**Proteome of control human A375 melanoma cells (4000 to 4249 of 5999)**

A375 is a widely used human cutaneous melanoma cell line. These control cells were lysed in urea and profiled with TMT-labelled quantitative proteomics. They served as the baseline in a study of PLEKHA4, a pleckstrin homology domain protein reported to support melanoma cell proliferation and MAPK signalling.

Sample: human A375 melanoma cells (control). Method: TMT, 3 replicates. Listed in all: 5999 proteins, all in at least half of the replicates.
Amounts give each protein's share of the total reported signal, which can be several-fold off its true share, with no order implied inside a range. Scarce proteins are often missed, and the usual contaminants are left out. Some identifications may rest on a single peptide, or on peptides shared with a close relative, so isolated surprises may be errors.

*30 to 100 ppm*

A0A0A1HAV9 (Ras-related protein Rab-4)
A0A1U9X8E4 (Ral guanine nucleotide dissociation stimulator-like 2)
A4UCR9 (Mitochondrial 28S ribosomal protein S34)
A8K1Z3 (cDNA FLJ75002, highly similar to Homo sapiens, neural cell expressed,developmentally down-regulated gene 1)
A8K2Q6 (Peptidyl-prolyl cis-trans isomerase)
A8K5C5 (Protein PALS1)
A8K6A6 (cDNA FLJ78619, highly similar to Homo sapiens melanoma cell adhesion molecule (MCAM), mRNA)
A8K6S3 (cDNA FLJ77570, highly similar to Homo sapiens pleckstrin homology domain containing, family C (with FERM domain) member 1 (PLEKHC1), mRNA)
A8K787 (ADP/ATP translocase)
ACSF2
ACT
ACYP1
ADRBK1
AIDA
ANKRD54
ARFIP2
ARL6
ARL6IP4
ARMC10
ARNT
ARSL
ASCC1
ATP5F1B
AURKA
B2R7M0 (Death domain-associated protein 6)
B2R921 (Mitochondrial ornithine transporter 1)
B2RAI2 (cDNA, FLJ94931, highly similar to Homo sapiens zinc finger protein 148 (pHZ-52) (ZNF148), mRNA)
B2RAT5 (cDNA, FLJ95100, highly similar to Homo sapiens up-regulated gene 4 (URG4), mRNA)
B2RAT6 (Galactose-1-phosphate uridylyltransferase)
B2RCM3 (Calpain-2 catalytic subunit)
B2RDN1 (maleylacetoacetate isomerase)
B3KNQ9 (cDNA FLJ30200 fis, clone BRACE2001455, highly similar to HEAT SHOCK FACTOR PROTEIN 1)
B3KPD3 (cDNA FLJ31633 fis, clone NT2RI2003407, highly similar to Inner centromere protein)
B3KSZ8 (cDNA FLJ37362 fis, clone BRAMY2024004, highly similar to Splicing factor, arginine/serine-rich 16)
B3KTI5 (cDNA FLJ38324 fis, clone FCBBF3024663, weakly similar to Zyg-11 protein homolog)
B3KU40 (cDNA FLJ39163 fis, clone OCBBF2002615, highly similar to Low-density lipoprotein receptor-related protein 8)
B3KUH3 (cDNA FLJ39896 fis, clone SPLEN2016972)
B3KUU7 (cDNA FLJ40663 fis, clone THYMU2020289, highly similar to Dual specificity protein kinase CLK3)
B4DEI4 (cDNA FLJ54595, highly similar to Golgi reassembly-stacking protein 2)
B4DGT0 (dimethylargininase)
B4DHH6 (cDNA FLJ55320, highly similar to Sal-like protein 1)
B4DN54 (cDNA FLJ55111, highly similar to Sorting and assembly machinery component 50 homolog)
B4DS09 (cDNA FLJ61365, highly similar to Bromodomain-containing protein 3)
B4DUF8 (cDNA FLJ52165, highly similar to Ubiquitin-conjugating enzyme E2 J1)
B4DWB5 (cDNA FLJ53931, highly similar to Bifunctional 3-phosphoadenosine5-phosphosulfate synthetase 2)
B4DWN9 (cDNA FLJ55258, highly similar to Homo sapiens pleckstrin homology domain containing, family F member 1, mRNA)
B4DY51 (cDNA FLJ55546, highly similar to Protein GPR89A)
B4DZ55 (dolichyl-phosphate-mannose--protein mannosyltransferase)
B7Z3E3 (Reticulon)
B7Z3G0 (cDNA FLJ58367, weakly similar to LIM domain only protein 7)
B7Z3H8 (cDNA FLJ57997, highly similar to Transmembrane GTPase MFN2)
B7Z5Q5 (cDNA FLJ61606, highly similar to Homo sapiens cell division cycle associated 2 (CDCA2), mRNA)
B7Z705 (Chitinase domain-containing protein 1)
BCKDHA
BLOC1S2
BLOC1S3
BRD7
C1GALT1
C8orf33
CASP8
CBLL1
CCDC51
CD63
CDC42EP4
CDCP1
CDKN2C
CHCHD8
CHMP2A
CHSY1
CIC
CNOT10
COX19
CTDP1
CTH
DCAKD
DDX28
DDX31
DENND10
DICER1
DKFZp586H021
DKFZp686J1169
DNAJB2
DNAJC1
DNAJC30
E5KNW2 (DNA polymerase subunit gamma-1)
EIF2B2
EIPR1
ELOVL4
EML2
EMP3
ENSA
ERCC5
FBXL19
FCHO2
FGF2
FMNL1
GDAP1
GLMP
GNAQ
GNG5
GNPDA2
GPR107
GPR108
GSDME
GSK3A
HAUS3
HAX1
hCG_1994066
hCG_37731
HDAC3
HEATR1
HEATR3
HEL-S-115
HMG20B
HPS5
HRAS
HSF1
IKBKB
INHBA
INTS12
INTS7
IVNS1ABP
KIAA1609
LAMTOR2
LANCL1
LRRC8E
LRRFIP2
MACROH2A2
MAFK
MAP1LC3B
MAP2K2
MAP3K3
MAP4K5
MAP7D1
MAPKAP1
MAU2
MCAT
MGST3
MKKS
MRPS21
MTRF1L
NAPRT
NDC1
NMES1
NR2C2
NRM
NTHL1
NUMA1
NUMA1
NUSAP1
OTUD5
OTUD7B
PAIP2
PANX1
PARP14
PARVB
PGM5
PHLDA3
PI4KB
PIGA
PIGG
PIK3R1
PLPP1
PMS2
POMP
POP7
PPHLN1
PPIL3
PPP2R1B
PPP2R5E
PRKD2
PSMB10
PSMG3
PTP4A2
PTX3
Q53FP3 (Cysteine desulfurase, mitochondrial)
Q5D1D5 (Guanylate binding protein 1)
Q71VH6 (1-acyl-sn-glycerol-3-phosphate acyltransferase)
Q86U75 (Dihydropyrimidinase-related protein 2)
Q9NV73 (cDNA FLJ10890 fis, clone NT2RP4002071)
QNG1
RAB11FIP5
RAB24
RAB6A
RABGAP1
RABGAP1L
RALGAPB
RAMACL
RBM15B
RBX1
RELB
RETREG3
RGPD6
RIN2
RPL22L1
RPS19BP1
RTN4
SCN4A
SCO1
SEC11C
SEC14L1
SELENOM
SEPT8
SF3B5
SLC39A14
SLITRK6
SMAD2
SMAD5
SMAP1
SNRPF
SPATS2L
SRXN1
SSH1
STAM2
SUI1
SYNJ2BP
SYTL2
TACC3
TAF15
TAF9B
TASOR2
TAX1BP3
TBC1D24
TCAF1
TDP1
TDRD7
TIMM17B
TLE4
TMT1B
TNFRSF12A
TNS3
TOR3A
TRAM2
TRAPPC5
TRIAP1
TRMT2A
TRPM7
TSEN15
TSPAN6
TTYH3
TUT1
USP22
VAV2
WASH6P
WDR45B
XIAP
ZBTB11
ZC3H7A
ZNF592
ZP4